Class I SAM-dependent rRNA methyltransferase (SAUSA300_0981), Staphylococcus aureus [A0A0H2XDU9]

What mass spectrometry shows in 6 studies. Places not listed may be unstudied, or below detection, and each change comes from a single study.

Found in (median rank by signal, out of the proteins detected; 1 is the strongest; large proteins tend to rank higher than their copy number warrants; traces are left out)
- cultured cells  rank 650 of 1400 (6 studies, 410 to 910)

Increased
- Staphylococcus aureus JE2 (MRSA) cultures grown on agar; growth on bovine serum vs growth on BHI: 1.8× (n=5)
- Staphylococcus aureus JE2 (MRSA) cultures grown on agar; growth in milk vs growth on BHI: 2.1× (n=5)